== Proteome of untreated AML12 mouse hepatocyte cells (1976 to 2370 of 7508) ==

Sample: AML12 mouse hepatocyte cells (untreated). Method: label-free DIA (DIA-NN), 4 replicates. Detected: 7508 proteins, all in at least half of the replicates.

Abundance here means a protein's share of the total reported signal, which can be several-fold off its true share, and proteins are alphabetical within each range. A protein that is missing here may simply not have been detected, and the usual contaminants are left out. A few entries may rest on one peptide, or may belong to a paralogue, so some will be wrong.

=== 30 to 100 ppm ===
gene	description
Abcc3	ATP-binding cassette sub-family C member 3
Abhd12	Lysophosphatidylserine lipase ABHD12
Abi1	Abl interactor 1
Acad8	Isobutyryl-CoA dehydrogenase, mitochondrial
Actr1b	Beta-centractin
Adam10	Disintegrin and metalloproteinase domain-containing protein 10
Aga	N(4)-(beta-N-acetylglucosaminyl)-L-asparaginase
Ago2	Protein argonaute-2
Ahcyl1	S-adenosylhomocysteine hydrolase-like protein 1
Akr7a2	Aflatoxin B1 aldehyde reductase member 2
Aldh1l2/Aldh1l1	Mitochondrial 10-formyltetrahydrofolate dehydrogenase
Aldh6a1	Methylmalonate-semialdehyde/malonate-semialdehyde dehydrogenase [acylating], mitochondrial
Aldh7a1	Alpha-aminoadipic semialdehyde dehydrogenase
Alg5	Dolichyl-phosphate beta-glucosyltransferase
Alg8	Dolichyl pyrophosphate Glc1Man9GlcNAc2 alpha-1,3-glucosyltransferase
Ampd2	AMP deaminase 2
Ankrd13a	Ankyrin repeat domain-containing protein 13A
Ankrd17	Ankyrin repeat domain-containing protein 17
Ap3d1	AP-3 complex subunit delta-1
Aqr	RNA helicase aquarius
Araf	Serine/threonine-protein kinase A-Raf
Arfgef2/Arfgef1	Brefeldin A-inhibited guanine nucleotide-exchange protein 2
Arhgef1	Rho guanine nucleotide exchange factor 1
Armc10	Armadillo repeat-containing protein 10
Arpp19	cAMP-regulated phosphoprotein 19
Asph	Aspartyl/asparaginyl beta-hydroxylase
Atad3a	ATPase family AAA domain-containing protein 3A
Atf1/Creb1	Cyclic AMP-dependent transcription factor ATF-1
Atp1b1	Sodium/potassium-transporting ATPase subunit beta-1
Atp5pf	ATP synthase peripheral stalk subunit F6, mitochondrial
Atp6v1d	V-type proton ATPase subunit D
Axl	Tyrosine-protein kinase receptor UFO
Bcar1	Breast cancer anti-estrogen resistance protein 1
Bcas2	Pre-mRNA-splicing factor SPF27
Bckdha	2-oxoisovalerate dehydrogenase subunit alpha, mitochondrial
Bcl2l13	Bcl-2-like protein 13
Bcl7c/Bcl7b	B-cell CLL/lymphoma 7 protein family member C
Bco2	Carotenoid-cleaving dioxygenase, mitochondrial
Blvrb	Flavin reductase (NADPH)
Bysl	Bystin
Cbfb	Core-binding factor subunit beta
Cbx1	Chromobox protein homolog 1
Ccdc47	PAT complex subunit CCDC47
Ccdc93	Coiled-coil domain-containing protein 93
Cd82	CD82 antigen
Cdc73	Parafibromin
Cdh6	Cadherin-6
Cdk2	Cyclin-dependent kinase 2
Cdk4	Cyclin-dependent kinase 4
Cdk9	Cyclin-dependent kinase 9
Cfdp1	Craniofacial development protein 1
Chka	Choline kinase alpha
Ciao1	Probable cytosolic iron-sulfur protein assembly protein CIAO1
Ciapin1	Anamorsin
Clpx	ATP-dependent clpX-like chaperone, mitochondrial
Coa3	Cytochrome c oxidase assembly factor 3 homolog, mitochondrial
Coasy	Bifunctional coenzyme A synthase
Commd10	COMM domain-containing protein 10
Cops6	COP9 signalosome complex subunit 6
Cops8	COP9 signalosome complex subunit 8
Cp	Ceruloplasmin
Cpd	Carboxypeptidase D
Cpped1	Serine/threonine-protein phosphatase CPPED1
Creld2	Protein disulfide isomerase Creld2
Csrp2	Cysteine and glycine-rich protein 2
Cstf3	Cleavage stimulation factor subunit 3
Ctps2/Ctps1	CTP synthase 2
Ctsa	Lysosomal protective protein
Cwc15	Spliceosome-associated protein CWC15 homolog
Cwf19l1	CWF19-like protein 1
Cxadr	Coxsackievirus and adenovirus receptor homolog
Cyp20a1	Cytochrome P450 20A1
Cyth3/Cyth2/Cyth1	Cytohesin-3
Czib	CXXC motif containing zinc binding protein
Dap3	Small ribosomal subunit protein mS29
Dcaf8	DDB1- and CUL4-associated factor 8
Ddi2	Protein DDI1 homolog 2
Ddx27	Probable ATP-dependent RNA helicase DDX27
Ddx47	Probable ATP-dependent RNA helicase DDX47
Ddx56	Probable ATP-dependent RNA helicase DDX56
Dglucy	D-glutamate cyclase, mitochondrial
Dnajc2	DnaJ homolog subfamily C member 2
Ebna1bp2	Probable rRNA-processing protein EBP2
Ecpas	Proteasome adapter and scaffold protein ECM29
Eea1	Early endosome antigen 1
Eif2b5	Translation initiation factor eIF2B subunit epsilon
Elac2	Zinc phosphodiesterase ELAC protein 2
Emc6	ER membrane protein complex subunit 6
Emc7	Endoplasmic reticulum membrane protein complex subunit 7
Emd	Emerin
Emg1	Ribosomal RNA small subunit methyltransferase NEP1
Eml4	Echinoderm microtubule-associated protein-like 4
Epha2	Ephrin type-A receptor 2
Eps15l1	Epidermal growth factor receptor substrate 15-like 1
Ergic3	Endoplasmic reticulum-Golgi intermediate compartment protein 3
Erlin2	Erlin-2
Esyt2	Extended synaptotagmin-2
F13a1	Coagulation factor XIII A chain
Fabp1	Fatty acid-binding protein, liver
Faf1	FAS-associated factor 1
Fam162a	Protein FAM162A
Fam3c	Protein FAM3C
Fam50b/Fam50a	Protein FAM50B
Fam98b	Protein FAM98B
Far1	Fatty acyl-CoA reductase 1
Fbxo22	F-box only protein 22
Fbxo6	F-box only protein 6
Fermt1	Fermitin family homolog 1
Fhip2a	FHF complex subunit HOOK interacting protein 2A
Fmnl2/Fmnl3	Formin-like protein 2
Fxr2	RNA-binding protein FXR2
Gadd45gip1	Large ribosomal subunit protein mL64
Galk2	N-acetylgalactosamine kinase
Gapvd1	GTPase-activating protein and VPS9 domain-containing protein 1
Gba1	Lysosomal acid glucosylceramidase
Gcdh	Glutaryl-CoA dehydrogenase, mitochondrial
Ggcx	Vitamin K-dependent gamma-carboxylase
Gimd1	GTPase IMAP family member GIMD1
Gk	Glycerol kinase
Gla	Alpha-galactosidase A
Glyr1	Cytokine-like nuclear factor N-PAC
Gm2a	Ganglioside GM2 activator
Gnaq	Guanine nucleotide-binding protein G(q) subunit alpha
Gnl2	Nucleolar GTP-binding protein 2
Gnpda1	Glucosamine-6-phosphate deaminase 1
Gns	N-acetylglucosamine-6-sulfatase
Golt1b	Vesicle transport protein GOT1B
Gpt2	Alanine aminotransferase 2
Grwd1	Glutamate-rich WD repeat-containing protein 1
Gstm3	Glutathione S-transferase Mu 3
Habp2	Factor VII-activating protease
Hacd3	Very-long-chain (3R)-3-hydroxyacyl-CoA dehydratase 3
Hebp1	Heme-binding protein 1
Hectd1	E3 ubiquitin-protein ligase HECTD1
Herc4	Probable E3 ubiquitin-protein ligase HERC4
Hgh1	Protein HGH1 homolog
Hip1r	Huntingtin-interacting protein 1-related protein
Hnrnpul1	Heterogeneous nuclear ribonucleoprotein U-like protein 1
Hs1bp3	HCLS1-binding protein 3
Hspa14	Heat shock 70 kDa protein 14
Hspb8	Heat shock protein beta-8
Huwe1	E3 ubiquitin-protein ligase HUWE1
Hyi	Putative hydroxypyruvate isomerase
Hypk	Huntingtin-interacting protein K
Iah1	Isoamyl acetate-hydrolyzing esterase 1 homolog
Igbp1	Immunoglobulin-binding protein 1
Ik	Protein Red
Imp3	U3 small nucleolar ribonucleoprotein protein IMP3
Imp4	U3 small nucleolar ribonucleoprotein protein IMP4
Irf3	Interferon regulatory factor 3
Isy1	Pre-mRNA-splicing factor ISY1 homolog
Itpr3	Inositol 1,4,5-trisphosphate-gated calcium channel ITPR3
Ivns1abp	Influenza virus NS1A-binding protein homolog
Junb	Transcription factor JunB
Kdm2a	Lysine-specific demethylase 2A
Kif1c/Kif1b	Kinesin-like protein KIF1C
Kif2a/Kif2c	Kinesin-like protein KIF2A
Ktn1	Kinectin
Lima1	LIM domain and actin-binding protein 1
Limd2/Lima1	LIM domain-containing protein 2
Lipa	Lysosomal acid lipase/cholesteryl ester hydrolase
Lmnb2	Lamin-B2
Lyplal1	Lysophospholipase-like protein 1
Mal2	Protein MAL2
Map2k4	Dual specificity mitogen-activated protein kinase kinase 4
Mark2	Serine/threonine-protein kinase MARK2
Mat1a	S-adenosylmethionine synthase isoform type-1
Mbnl2/Mbnl1	Muscleblind-like protein 2
Me2	NAD-dependent malic enzyme, mitochondrial
Mgst1	Microsomal glutathione S-transferase 1
Mllt10	Protein AF-10
Mmp14	Matrix metalloproteinase-14
Mpi	Mannose-6-phosphate isomerase
Mpp1	55 kDa erythrocyte membrane protein
Mrpl15	Large ribosomal subunit protein uL15m
Mrpl17	Large ribosomal subunit protein bL17m
Mrpl18	Large ribosomal subunit protein uL18m
Mrpl39	Large ribosomal subunit protein mL39
Mrpl43	Large ribosomal subunit protein mL43
Mrpl46	Large ribosomal subunit protein mL46
Mrpl53	Large ribosomal subunit protein mL53
Mrps22	Small ribosomal subunit protein mS22
Mrps23	Small ribosomal subunit protein mS23
Mrps24	Small ribosomal subunit protein uS3m
Mrps26	Small ribosomal subunit protein mS26
Mrps27	Small ribosomal subunit protein mS27
Mrps35	Small ribosomal subunit protein mS35
Mrps5	Small ribosomal subunit protein uS5m
Msh6	DNA mismatch repair protein Msh6
Mvb12a	Multivesicular body subunit 12A
Myo1d	Unconventional myosin-Id
Myo1e	Unconventional myosin-Ie
Nbeal2	Neurobeachin-like protein 2
Nceh1	Neutral cholesterol ester hydrolase 1
Nckap1	Nck-associated protein 1
Ncoa5	Nuclear receptor coactivator 5
Ndufa12	NADH dehydrogenase [ubiquinone] 1 alpha subcomplex subunit 12
Ndufa7	NADH dehydrogenase [ubiquinone] 1 alpha subcomplex subunit 7
Ndufs4	NADH dehydrogenase [ubiquinone] iron-sulfur protein 4, mitochondrial
Nfu1	NFU1 iron-sulfur cluster scaffold homolog, mitochondrial
Nhlrc2	NHL repeat-containing protein 2
Nmt2	Glycylpeptide N-tetradecanoyltransferase 2
Nol11	Nucleolar protein 11
Nol6	Nucleolar protein 6
Nop16	Nucleolar protein 16
Nosip	Nitric oxide synthase-interacting protein
Nploc4	Nuclear protein localization protein 4 homolog
Nubp2	Cytosolic Fe-S cluster assembly factor NUBP2
Nucb2	Nucleobindin-2
Nufip2	FMR1-interacting protein NUFIP2
Nup43	Nucleoporin Nup43
Nvl	Nuclear valosin-containing protein-like
Ociad1	OCIA domain-containing protein 1
Opa3	Optic atrophy 3 protein homolog
Osbp	Oxysterol-binding protein 1
Otud6b	Deubiquitinase OTUD6B
Ovca2	Esterase OVCA2
Oxr1	Oxidation resistance protein 1
Pak4	Serine/threonine-protein kinase PAK 4
Pals2	Protein PALS2
Papss1	Bifunctional 3'-phosphoadenosine 5'-phosphosulfate synthase 1
Pbk	Lymphokine-activated killer T-cell-originated protein kinase
Pc	Pyruvate carboxylase, mitochondrial
Pcyox1	Prenylcysteine oxidase 1
Pcyox1l	Prenylcysteine oxidase 1-like
Pcyt1a/Pcyt1b	Choline-phosphate cytidylyltransferase A
Pdcl	Phosducin-like protein
Pdcl3	Phosducin-like protein 3
Pfkfb2	6-phosphofructo-2-kinase/fructose-2,6-bisphosphatase 2
Pgm3	Phosphoacetylglucosamine mutase
Pgrmc2	Membrane-associated progesterone receptor component 2
Piezo2	Piezo-type mechanosensitive ion channel component 2
Pigs	GPI-anchor transamidase component PIGS
Pin1	Peptidyl-prolyl cis-trans isomerase NIMA-interacting 1
Pip4k2c	Phosphatidylinositol 5-phosphate 4-kinase type-2 gamma
Pitpnb	Phosphatidylinositol transfer protein beta isoform
Plbd2	Putative phospholipase B-like 2
Pld3	5'-3' exonuclease PLD3
Plod3	Multifunctional procollagen lysine hydroxylase and glycosyltransferase LH3
Plrg1	Pleiotropic regulator 1
Pmm1/Pmm2	Phosphomannomutase 1
Pnpt1	Polyribonucleotide nucleotidyltransferase 1, mitochondrial
Pold1	DNA polymerase delta catalytic subunit
Poldip3	Polymerase delta-interacting protein 3
Polr2b	DNA-directed RNA polymerase II subunit RPB2
Polr2c	DNA-directed RNA polymerase II subunit RPB3
Ppa2	Inorganic pyrophosphatase 2, mitochondrial
Ppan	Suppressor of SWI4 1 homolog
Ppcs	Phosphopantothenate--cysteine ligase
Ppfibp1	Liprin-beta-1
Ppfibp2/Ppfibp1	Liprin-beta-2
Ppig	Peptidyl-prolyl cis-trans isomerase G
Ppm1b	Protein phosphatase 1B
Ppp1cc	Serine/threonine-protein phosphatase PP1-gamma catalytic subunit
Ppp1r14b	Protein phosphatase 1 regulatory subunit 14B
Ppp1r18	Phostensin
Ppp3cb/Ppp3cc/Ppp3ca	Serine/threonine-protein phosphatase 2B catalytic subunit beta isoform
Ppp4r2	Serine/threonine-protein phosphatase 4 regulatory subunit 2
Ppp4r3a/Ppp4r3b	Serine/threonine-protein phosphatase 4 regulatory subunit 3A
Prkca	Protein kinase C alpha type
Prmt3	Protein arginine N-methyltransferase 3
Prpsap1	Phosphoribosyl pyrophosphate synthase-associated protein 1
Prrc2c	Protein PRRC2C
Psmg1	Proteasome assembly chaperone 1
Pspc1	Paraspeckle component 1
Ptcd3	Small ribosomal subunit protein mS39
Pter	N-acetyltaurine hydrolase
Ptgr1	Prostaglandin reductase 1
Ptk2	Focal adhesion kinase 1
Pus1	Pseudouridylate synthase 1 homolog
Pwp2	Periodic tryptophan protein 2 homolog
Rab4a/Rab4b	Ras-related protein Rab-4A
Rab5b	Ras-related protein Rab-5B
Rab8a	Ras-related protein Rab-8A
Rabggta	Geranylgeranyl transferase type-2 subunit alpha
Rabif	Guanine nucleotide exchange factor MSS4
Rabl3	Rab-like protein 3
Rae1	mRNA export factor
Ranbp3	Ran-binding protein 3
Rap1gds1	Rap1 GTPase-GDP dissociation stimulator 1
Rap2b/Rap2a/Rap2c	Ras-related protein Rap-2b
Raver1	Ribonucleoprotein PTB-binding 1
Rbm10	RNA-binding protein 10
Rbm25	RNA-binding protein 25
Rbm47	RNA-binding protein 47
Rcl1	RNA 3'-terminal phosphate cyclase-like protein
Reep6	Receptor expression-enhancing protein 6
Rela	Transcription factor p65
Rfc3	Replication factor C subunit 3
Rfc4	Replication factor C subunit 4
Rhot1	Mitochondrial Rho GTPase 1
Rnmt	mRNA cap guanine-N(7) methyltransferase
Rpa1	Replication protein A 70 kDa DNA-binding subunit
Rpl7l1	Large ribosomal subunit protein uL30-like 1
Rpp30	Ribonuclease P protein subunit p30
Rprd1b	Regulation of nuclear pre-mRNA domain-containing protein 1B
Rps19bp1	Active regulator of SIRT1
Rps6ka1/Rps6ka3/Rps6ka2	Ribosomal protein S6 kinase alpha-1
Rps6ka4	Ribosomal protein S6 kinase alpha-4
Rragc	Ras-related GTP-binding protein C
Rras2	Ras-related protein R-Ras2
Rrp1	Ribosomal RNA processing protein 1 homolog A
Rrp9	U3 small nucleolar RNA-interacting protein 2
RtcA	RNA 3'-terminal phosphate cyclase
Samhd1	Deoxynucleoside triphosphate triphosphohydrolase SAMHD1
Sart1	U4/U6.U5 tri-snRNP-associated protein 1
Scaf8/Scaf4	SR-related and CTD-associated factor 8
Scarb2	Lysosome membrane protein 2
Scyl1	N-terminal kinase-like protein
Scyl2	SCY1-like protein 2
Selenot	Thioredoxin reductase-like selenoprotein T
Sephs1	Selenide, water dikinase 1
Serf2	Small EDRK-rich factor 2
Sirt2	NAD-dependent protein deacetylase sirtuin-2
Slc12a2	Solute carrier family 12 member 2
Slc26a2	Sulfate transporter
Slc39a4	Zinc transporter ZIP4
Smad2/Smad3	Mothers against decapentaplegic homolog 2
Smarca4	SWI/SNF-related matrix-associated actin-dependent regulator of chromatin subfamily A member 4
Smarcb1	SWI/SNF-related matrix-associated actin-dependent regulator of chromatin subfamily B member 1
Smchd1	Structural maintenance of chromosomes flexible hinge domain-containing protein 1
Smndc1	Survival of motor neuron-related-splicing factor 30
Smu1	WD40 repeat-containing protein SMU1
Snap23	Synaptosomal-associated protein 23
Snap47	Synaptosomal-associated protein 47
Snrpf	Small nuclear ribonucleoprotein F
Snx12	Sorting nexin-12
Sorcs2	VPS10 domain-containing receptor SorCS2
Spats2	Spermatogenesis-associated serine-rich protein 2
Specc1	Cytospin-B
Srp14	Signal recognition particle 14 kDa protein
Srp54	Signal recognition particle subunit SRP54
Srp9	Signal recognition particle 9 kDa protein
Srpk1	SRSF protein kinase 1
Srpk2	SRSF protein kinase 2
Srprb	Signal recognition particle receptor subunit beta
Ssh1	Protein phosphatase Slingshot homolog 1
Stk24	Serine/threonine-protein kinase 24
Stx12	Syntaxin-12
Supt6h	Transcription elongation factor SPT6
Tap2	Antigen peptide transporter 2
Tbc1d15	TBC1 domain family member 15
Tcof1	Treacle protein
Tgfbr1	TGF-beta receptor type-1
Thoc3	THO complex subunit 3
Thoc6	THO complex subunit 6 homolog
Thumpd1	THUMP domain-containing protein 1
Tial1	Nucleolysin TIAR
Timm17a	Mitochondrial import inner membrane translocase subunit Tim17-A
Timm17b	Mitochondrial import inner membrane translocase subunit Tim17-B
Tmem160	Transmembrane protein 160
Tmem263	Transmembrane protein 263
Tmem41b	Transmembrane protein 41B
Tns1/Tns3/Tns2	Tensin-1
Tollip	Toll-interacting protein
Tram1	Translocating chain-associated membrane protein 1
Trappc5	Trafficking protein particle complex subunit 5
Trmt2a	tRNA (uracil-5-)-methyltransferase homolog A
Trmt5	tRNA (guanine(37)-N(1))-methyltransferase
Tsfm	Elongation factor Ts, mitochondrial
Tsnax	Translin-associated protein X
Tspan3	Tetraspanin-3
Ttc38	Tetratricopeptide repeat protein 38
Ttn	Titin
Tubb3	Tubulin beta-3 chain
Txnl4a	Thioredoxin-like protein 4A
Uap1	UDP-N-acetylhexosamine pyrophosphorylase
Uba6	Ubiquitin-like modifier-activating enzyme 6
Ubap2	Ubiquitin-associated protein 2
Ube2a	Ubiquitin-conjugating enzyme E2 A
Ube2d2	Ubiquitin-conjugating enzyme E2 D2
Ube2r2/Cdc34	Ubiquitin-conjugating enzyme E2 R2
Ubqln2	Ubiquilin-2
Ubr4	E3 ubiquitin-protein ligase UBR4
Uck2	Uridine-cytidine kinase 2
Ugt2b17/Ugt1a2/Ugt1a9/…	UDP-glucuronosyltransferase 2B17
Unc45a	Protein unc-45 homolog A
Usp10	Ubiquitin carboxyl-terminal hydrolase 10
Utp18	U3 small nucleolar RNA-associated protein 18 homolog
Uvrag	UV radiation resistance-associated protein
Vamp7	Vesicle-associated membrane protein 7
Vill	Villin-like protein
Vps28	Vacuolar protein sorting-associated protein 28 homolog
Vps36	Vacuolar protein-sorting-associated protein 36
Vrk1	Serine/threonine-protein kinase VRK1
Wasf2	Actin-binding protein WASF2
Washc3	WASH complex subunit 3
Wdr18	WD repeat-containing protein 18
Xpot	Exportin-T
Xrcc6	X-ray repair cross-complementing protein 6
Ythdf3	YTH domain-containing family protein 3
Zc3h11a	Zinc finger CCCH domain-containing protein 11A
Zc3h15	Zinc finger CCCH domain-containing protein 15
Zc3hav1	Zinc finger CCCH-type antiviral protein 1
Zyx	Zyxin